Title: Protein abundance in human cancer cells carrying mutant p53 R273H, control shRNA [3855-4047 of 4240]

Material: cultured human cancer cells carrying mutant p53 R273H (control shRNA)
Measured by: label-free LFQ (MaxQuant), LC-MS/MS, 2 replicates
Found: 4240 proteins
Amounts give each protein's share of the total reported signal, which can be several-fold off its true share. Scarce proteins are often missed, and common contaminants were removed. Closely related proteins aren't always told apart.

PTPN23 (Tyrosine-protein phosphatase non-receptor type 23) [Q9H3S7]: 4.7 ppm; SP100 (Nuclear autoantigen Sp-100) [P23497]: 4.6 ppm; HSD17B7 (3-keto-steroid reductase/17-beta-hydroxysteroid dehydrogenase 7) [P56937]: 4.6 ppm; P3H3 (Prolyl 3-hydroxylase 3) [Q8IVL6]: 4.6 ppm; CHURC1 (Protein Churchill) [Q8WUH1]: 4.6 ppm; DUS2 (tRNA-dihydrouridine(20) synthase [NAD(P)+]-like) [Q9NX74]: 4.6 ppm; COG7 (Conserved oligomeric Golgi complex subunit 7) [P83436]: 4.6 ppm; VWA8 (von Willebrand factor A domain-containing protein 8) [A3KMH1]: 4.6 ppm; ZNF384 (Zinc finger protein 384) [Q8TF68]: 4.6 ppm; XPO7 (Exportin-7) [Q9UIA9]: 4.5 ppm; GPAA1 (GPI-anchor transamidase component GPAA1) [O43292]: 4.5 ppm; TNFRSF10A (Tumor necrosis factor receptor superfamily member 10A) [O00220]: 4.5 ppm; COG4 (Conserved oligomeric Golgi complex subunit 4) [Q9H9E3]: 4.5 ppm; IL6ST (Interleukin-6 receptor subunit beta) [P40189]: 4.5 ppm; VPS28 (Vacuolar protein sorting-associated protein 28 homolog) [Q9UK41]: 4.5 ppm; RBPJ (Recombining binding protein suppressor of hairless) [Q06330]: 4.5 ppm; MIDEAS (Mitotic deacetylase-associated SANT domain protein) [Q6PJG2]: 4.5 ppm; PPFIA1 (Liprin-alpha-1) [Q13136]: 4.5 ppm; ARHGAP4 (Rho GTPase-activating protein 4) [P98171]: 4.5 ppm; B3GAT3 (Galactosylgalactosylxylosylprotein 3-beta-glucuronosyltransferase 3) [O94766]: 4.4 ppm; C12orf57 (Protein C10) [Q99622]: 4.4 ppm; INIP (SOSS complex subunit C) [Q9NRY2]: 4.4 ppm; MYO18A (Unconventional myosin-XVIIIa) [Q92614]: 4.4 ppm; AGL (Glycogen debranching enzyme) [P35573]: 4.4 ppm; ACTR5 (Actin-related protein 5) [Q9H9F9]: 4.4 ppm; NFKB1 (Nuclear factor NF-kappa-B p105 subunit) [P19838]: 4.4 ppm; PIR (Pirin) [O00625]: 4.4 ppm; STAG1 (Cohesin subunit SA-1) [Q8WVM7]: 4.4 ppm; BAG5 (BAG family molecular chaperone regulator 5) [Q9UL15]: 4.4 ppm; MTG2 (Mitochondrial ribosome-associated GTPase 2) [Q9H4K7]: 4.4 ppm.
HINT3 (Adenosine 5'-monophosphoramidase HINT3) [Q9NQE9]: 4.4 ppm; ARMC6 (Armadillo repeat-containing protein 6) [Q6NXE6]: 4.4 ppm; L3HYPDH (Trans-3-hydroxy-L-proline dehydratase) [Q96EM0]: 4.4 ppm; TAOK1 (Serine/threonine-protein kinase TAO1) [Q7L7X3]: 4.4 ppm; ENOPH1 (Enolase-phosphatase E1) [Q9UHY7]: 4.3 ppm; GLIPR2 (Golgi-associated plant pathogenesis-related protein 1) [Q9H4G4]: 4.3 ppm; SKIC3 (Superkiller complex protein 3) [Q6PGP7]: 4.3 ppm; AVL9 (Late secretory pathway protein AVL9 homolog) [Q8NBF6]: 4.3 ppm; COMMD2 (COMM domain-containing protein 2) [Q86X83]: 4.3 ppm; GNAI1 (Guanine nucleotide-binding protein G(i) subunit alpha-1) [P63096]: 4.3 ppm; NTPCR (Cancer-related nucleoside-triphosphatase) [Q9BSD7]: 4.3 ppm; CHMP6 (Charged multivesicular body protein 6) [Q96FZ7]: 4.3 ppm; ATG16L1 (Autophagy-related protein 16-1) [Q676U5]: 4.2 ppm; B3GNT7 (UDP-GlcNAc:betaGal beta-1,3-N-acetylglucosaminyltransferase 7) [Q8NFL0]: 4.2 ppm; ZNF598 (E3 ubiquitin-protein ligase ZNF598) [Q86UK7]: 4.2 ppm; BORCS6 (BLOC-1-related complex subunit 6) [Q96GS4]: 4.2 ppm, found in 1 of 2; TTK (Dual specificity protein kinase TTK) [P33981]: 4.2 ppm; BLOC1S2 (Biogenesis of lysosome-related organelles complex 1 subunit 2) [Q6QNY1]: 4.2 ppm; PARVA (Alpha-parvin) [Q9NVD7]: 4.2 ppm; NFATC2IP (NFATC2-interacting protein) [Q8NCF5]: 4.2 ppm; RPS6KA3 (Ribosomal protein S6 kinase alpha-3) [P51812]: 4.2 ppm; PFKFB2 (6-phosphofructo-2-kinase/fructose-2,6-bisphosphatase 2) [O60825]: 4.2 ppm; DNTTIP1 (Deoxynucleotidyltransferase terminal-interacting protein 1) [Q9H147]: 4.2 ppm; KIF14 (Kinesin-like protein KIF14) [Q15058]: 4.2 ppm; CTSH (Pro-cathepsin H) [P09668]: 4.2 ppm; AMFR (E3 ubiquitin-protein ligase AMFR) [Q9UKV5]: 4.2 ppm; CNN3 (Calponin-3) [Q15417]: 4.2 ppm; PHLDA2 (Pleckstrin homology-like domain family A member 2) [Q53GA4]: 4.2 ppm; RAB2B (Ras-related protein Rab-2B) [Q8WUD1]: 4.2 ppm; WDR89 (WD repeat-containing protein 89) [Q96FK6]: 4.1 ppm.
NSMCE4A (Non-structural maintenance of chromosomes element 4 homolog A) [Q9NXX6]: 4.1 ppm; EIF1AD (Probable RNA-binding protein EIF1AD) [Q8N9N8]: 4.1 ppm; LIG4 (DNA ligase 4) [P49917]: 4.1 ppm; WASH3P/WASH2P/WASHC1/… (Putative WAS protein family homolog 3) [C4AMC7]: 4.1 ppm; ZWINT (Outer kinetochore KNL1 complex subunit ZWINT) [O95229]: 4.1 ppm; FBXO22 (F-box only protein 22) [Q8NEZ5]: 4.1 ppm; APIP (Methylthioribulose-1-phosphate dehydratase) [Q96GX9]: 4.1 ppm; PISD (Phosphatidylserine decarboxylase proenzyme, mitochondrial) [Q9UG56]: 4.1 ppm; CCDC93 (Coiled-coil domain-containing protein 93) [Q567U6]: 4.1 ppm; PPP2R5C (Serine/threonine-protein phosphatase 2A 56 kDa regulatory subunit gamma isoform) [Q13362]: 4.1 ppm; SRC (Proto-oncogene tyrosine-protein kinase Src) [P12931]: 4.1 ppm; BID (BH3-interacting domain death agonist) [P55957]: 4.1 ppm; CC2D1B (Coiled-coil and C2 domain-containing protein 1B) [Q5T0F9]: 4.1 ppm; VMA12 (Vacuolar ATPase assembly protein VMA12) [Q8N511]: 4.1 ppm, found in 1 of 2; FIBP (Acidic fibroblast growth factor intracellular-binding protein) [O43427]: 4 ppm; FOSL1 (Fos-related antigen 1) [P15407]: 4 ppm; PFKL (ATP-dependent 6-phosphofructokinase, liver type) [P17858]: 4 ppm; GGA1 (ADP-ribosylation factor-binding protein GGA1) [Q9UJY5]: 4 ppm; ZNF687 (Zinc finger protein 687) [Q8N1G0]: 4 ppm; SERPINB1 (Leukocyte elastase inhibitor) [P30740]: 4 ppm; DVL2/DVL3 (Segment polarity protein dishevelled homolog DVL-2) [O14641]: 4 ppm; MED14 (Mediator of RNA polymerase II transcription subunit 14) [O60244]: 4 ppm; POLR3A (DNA-directed RNA polymerase III subunit RPC1) [O14802]: 4 ppm; MED15 (Mediator of RNA polymerase II transcription subunit 15) [Q96RN5]: 4 ppm; CTNNAL1 (Alpha-catulin) [Q9UBT7]: 4 ppm, found in 1 of 2; CHMP3 (Charged multivesicular body protein 3) [Q9Y3E7]: 4 ppm; TEFM (Transcription elongation factor, mitochondrial) [Q96QE5]: 4 ppm; VARS2 (Valine--tRNA ligase, mitochondrial) [Q5ST30]: 4 ppm; SIAE (Sialate O-acetylesterase) [Q9HAT2]: 4 ppm; TPRKB (EKC/KEOPS complex subunit TPRKB) [Q9Y3C4]: 4 ppm.
FOXRED1 (FAD-dependent oxidoreductase domain-containing protein 1) [Q96CU9]: 4 ppm; MEA1 (Male-enhanced antigen 1) [Q16626]: 4 ppm; MGST1 (Microsomal glutathione S-transferase 1) [P10620]: 4 ppm; VPS4A (Vacuolar protein sorting-associated protein 4A) [Q9UN37]: 4 ppm; ATP11C (Phospholipid-transporting ATPase IG) [Q8NB49]: 3.9 ppm; TRAF2 (TNF receptor-associated factor 2) [Q12933]: 3.9 ppm; HPF1 (Histone PARylation factor 1) [Q9NWY4]: 3.9 ppm; PUM2 (Pumilio homolog 2) [Q8TB72]: 3.9 ppm; EXOC3 (Exocyst complex component 3) [O60645]: 3.9 ppm; DNPH1 (5-hydroxymethyl-dUMP N-hydrolase) [O43598]: 3.9 ppm; UBE2J2 (Ubiquitin-conjugating enzyme E2 J2) [Q8N2K1]: 3.9 ppm; RASAL2 (Ras GTPase-activating protein nGAP) [Q9UJF2]: 3.9 ppm; PPP2R5E (Serine/threonine-protein phosphatase 2A 56 kDa regulatory subunit epsilon isoform) [Q16537]: 3.9 ppm; DHX57 (Putative ATP-dependent RNA helicase DHX57) [Q6P158]: 3.9 ppm; ARFGAP3 (ADP-ribosylation factor GTPase-activating protein 3) [Q9NP61]: 3.8 ppm; ANKRD28 (Serine/threonine-protein phosphatase 6 regulatory ankyrin repeat subunit A) [O15084]: 3.8 ppm; SLC25A19 (Mitochondrial thiamine pyrophosphate carrier) [Q9HC21]: 3.8 ppm; RBM4B (RNA-binding protein 4B) [Q9BQ04]: 3.8 ppm; TMEM38B (Trimeric intracellular cation channel type B) [Q9NVV0]: 3.8 ppm; PRPS2 (Ribose-phosphate pyrophosphokinase 2) [P11908]: 3.8 ppm; ZMYM3 (Zinc finger MYM-type protein 3) [Q14202]: 3.8 ppm; TSPYL5 (Testis-specific Y-encoded-like protein 5) [Q86VY4]: 3.8 ppm; NRP1 (Neuropilin-1) [O14786]: 3.8 ppm; MED4 (Mediator of RNA polymerase II transcription subunit 4) [Q9NPJ6]: 3.8 ppm; ALG8 (Dolichyl pyrophosphate Glc1Man9GlcNAc2 alpha-1,3-glucosyltransferase) [Q9BVK2]: 3.8 ppm; BLOC1S1 (Biogenesis of lysosome-related organelles complex 1 subunit 1) [P78537]: 3.7 ppm; TMUB2 (Transmembrane and ubiquitin-like domain-containing protein 2) [Q71RG4]: 3.7 ppm; GLRX2 (Glutaredoxin-2, mitochondrial) [Q9NS18]: 3.7 ppm; THY1 (Thy-1 membrane glycoprotein) [P04216]: 3.7 ppm; PKP2 (Plakophilin-2) [Q99959]: 3.7 ppm.
POMGNT1 (Protein O-linked-mannose beta-1,2-N-acetylglucosaminyltransferase 1) [Q8WZA1]: 3.7 ppm; METTL13 (eEF1A lysine and N-terminal methyltransferase) [Q8N6R0]: 3.7 ppm; GLMP (Glycosylated lysosomal membrane protein) [Q8WWB7]: 3.7 ppm; CNOT3 (CCR4-NOT transcription complex subunit 3) [O75175]: 3.7 ppm; GAK (Cyclin-G-associated kinase) [O14976]: 3.7 ppm; DUSP3 (Dual specificity protein phosphatase 3) [P51452]: 3.7 ppm; NEPRO (Nucleolus and neural progenitor protein) [Q6NW34]: 3.6 ppm; CFAP298 (Cilia- and flagella-associated protein 298) [P57076]: 3.6 ppm; MSH3 (DNA mismatch repair protein Msh3) [P20585]: 3.6 ppm; PAXBP1 (PAX3- and PAX7-binding protein 1) [Q9Y5B6]: 3.6 ppm; D2HGDH (D-2-hydroxyglutarate dehydrogenase, mitochondrial) [Q8N465]: 3.6 ppm; TBK1 (Serine/threonine-protein kinase TBK1) [Q9UHD2]: 3.6 ppm; KLC1 (Kinesin light chain 1) [Q07866]: 3.6 ppm; ASDURF (ASNSD1 upstream open reading frame protein) [L0R819]: 3.6 ppm; FRA10AC1 (Protein FRA10AC1) [Q70Z53]: 3.6 ppm; JUN (Transcription factor Jun) [P05412]: 3.6 ppm; NFYC (Nuclear transcription factor Y subunit gamma) [Q13952]: 3.6 ppm; GTF2H5 (General transcription factor IIH subunit 5) [Q6ZYL4]: 3.6 ppm; DLGAP5 (Disks large-associated protein 5) [Q15398]: 3.5 ppm; ITSN2 (Intersectin-2) [Q9NZM3]: 3.5 ppm; ECD (Protein ecdysoneless homolog) [O95905]: 3.5 ppm; ZC3H7A (Zinc finger CCCH domain-containing protein 7A) [Q8IWR0]: 3.5 ppm; TAMM41 (Phosphatidate cytidylyltransferase, mitochondrial) [Q96BW9]: 3.5 ppm; PYGL (Glycogen phosphorylase, liver form) [P06737]: 3.5 ppm; SHC1 (SHC-transforming protein 1) [P29353]: 3.5 ppm; PPP1R14B (Protein phosphatase 1 regulatory subunit 14B) [Q96C90]: 3.5 ppm; TSEN54 (tRNA-splicing endonuclease subunit Sen54) [Q7Z6J9]: 3.5 ppm; GDE1 (Glycerophosphodiester phosphodiesterase 1) [Q9NZC3]: 3.5 ppm; WASHC3 (WASH complex subunit 3) [Q9Y3C0]: 3.5 ppm; DCTN6 (Dynactin subunit 6) [O00399]: 3.4 ppm.
BRK1 (Protein BRICK1) [Q8WUW1]: 3.4 ppm; COG5 (Conserved oligomeric Golgi complex subunit 5) [Q9UP83]: 3.4 ppm; SNF8 (Vacuolar-sorting protein SNF8) [Q96H20]: 3.4 ppm; SGSH (N-sulphoglucosamine sulphohydrolase) [P51688]: 3.4 ppm; SETD7 (Histone-lysine N-methyltransferase SETD7) [Q8WTS6]: 3.4 ppm; MVK (Mevalonate kinase) [Q03426]: 3.4 ppm; DGUOK (Deoxyguanosine kinase, mitochondrial) [Q16854]: 3.4 ppm; MED8 (Mediator of RNA polymerase II transcription subunit 8) [Q96G25]: 3.4 ppm; FUT11 (GDP-fucose protein O-fucosyltransferase 4) [Q495W5]: 3.4 ppm; MRPL42 (Large ribosomal subunit protein mL42) [Q9Y6G3]: 3.4 ppm; EXOC5 (Exocyst complex component 5) [O00471]: 3.4 ppm; CGGBP1 (CGG triplet repeat-binding protein 1) [Q9UFW8]: 3.4 ppm; RAD18 (E3 ubiquitin-protein ligase RAD18) [Q9NS91]: 3.4 ppm; STC2 (Stanniocalcin-2) [O76061]: 3.4 ppm; BORCS5 (BLOC-1-related complex subunit 5) [Q969J3]: 3.4 ppm; VPS26C (Vacuolar protein sorting-associated protein 26C) [O14972]: 3.3 ppm; VAC14 (Protein VAC14 homolog) [Q08AM6]: 3.3 ppm, found in 1 of 2; ATP11B (Phospholipid-transporting ATPase IF) [Q9Y2G3]: 3.3 ppm; TRIM21 (E3 ubiquitin-protein ligase TRIM21) [P19474]: 3.3 ppm; PNPO (Pyridoxine-5'-phosphate oxidase) [Q9NVS9]: 3.3 ppm; DNAJC1 (DnaJ homolog subfamily C member 1) [Q96KC8]: 3.3 ppm; FUCA2 (Plasma alpha-L-fucosidase) [Q9BTY2]: 3.3 ppm; TWNK (Twinkle mtDNA helicase) [Q96RR1]: 3.3 ppm; DNMBP (Dynamin-binding protein) [Q6XZF7]: 3.3 ppm; SLC9A6 (Sodium/hydrogen exchanger 6) [Q92581]: 3.3 ppm; PEDS1 (Plasmanylethanolamine desaturase 1) [A5PLL7]: 3.2 ppm; NAT14 (Probable N-acetyltransferase 14) [Q8WUY8]: 3.2 ppm; RSBN1L/RSBN1 (Lysine-specific demethylase RSBN1L) [Q6PCB5]: 3.2 ppm; STRN4 (Striatin-4) [Q9NRL3]: 3.2 ppm; SDHAF3 (Succinate dehydrogenase assembly factor 3, mitochondrial) [Q9NRP4]: 3.2 ppm.
PDE3B (cGMP-inhibited 3',5'-cyclic phosphodiesterase 3B) [Q13370]: 3.2 ppm; FDFT1 (Squalene synthase) [P37268]: 3.2 ppm; CNEP1R1 (Nuclear envelope phosphatase-regulatory subunit 1) [Q8N9A8]: 3.2 ppm; DCUN1D3 (DCN1-like protein 3) [Q8IWE4]: 3.2 ppm; INTS8 (Integrator complex subunit 8) [Q75QN2]: 3.2 ppm; NFYA (Nuclear transcription factor Y subunit alpha) [P23511]: 3.2 ppm; MEN1 (Menin) [O00255]: 3.2 ppm; NTSR1 (Neurotensin receptor type 1) [P30989]: 3.2 ppm; ASCC3 (Activating signal cointegrator 1 complex subunit 3) [Q8N3C0]: 3.2 ppm; FN3KRP (Ketosamine-3-kinase) [Q9HA64]: 3.2 ppm; LRIF1 (Ligand-dependent nuclear receptor-interacting factor 1) [Q5T3J3]: 3.1 ppm; CAB39 (Calcium-binding protein 39) [Q9Y376]: 3.1 ppm; NDUFAF7 (Protein arginine methyltransferase NDUFAF7, mitochondrial) [Q7L592]: 3.1 ppm.